## SAOUHSC_01675 (Iron transporter), Staphylococcus aureus [Q2FY00]

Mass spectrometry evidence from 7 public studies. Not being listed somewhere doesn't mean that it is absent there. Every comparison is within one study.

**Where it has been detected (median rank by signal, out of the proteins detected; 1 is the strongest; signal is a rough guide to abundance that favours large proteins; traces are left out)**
- cultured cells | rank 930 of 1500 (6 studies, 430 to 1000)

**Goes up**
- ciprofloxacin-resistant Staphylococcus aureus (strain NCTC 8325 background); A549 cell infection environment vs TSB medium: 2.4× (n=3)
- Staphylococcus aureus USA300 JE2 strains grown in Mueller-Hinton broth; monensin-resistant mutant 2 vs susceptible parent strain: 1.6× (n=2)
- Staphylococcus aureus USA300 JE2 strains grown in Mueller-Hinton broth; monensin-resistant mutant 4 vs susceptible parent strain: 1.5× (n=2)